A0A287AE24 Ig-like domain-containing protein in Sus scrofa

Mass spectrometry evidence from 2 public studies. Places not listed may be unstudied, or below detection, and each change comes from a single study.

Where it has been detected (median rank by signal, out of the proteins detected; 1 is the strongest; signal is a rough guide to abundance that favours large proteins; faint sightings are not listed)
- jejunum (Sus scrofa domesticus with Porcine epidemic diarrhea virus) — no. 70 of 1300 (1 study)
- jejunum — no. 120 of 1300 (1 study)

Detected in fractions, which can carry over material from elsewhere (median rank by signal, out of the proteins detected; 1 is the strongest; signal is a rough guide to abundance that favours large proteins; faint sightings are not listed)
- liver, microsomes — no. 350 of 1600 (1 study)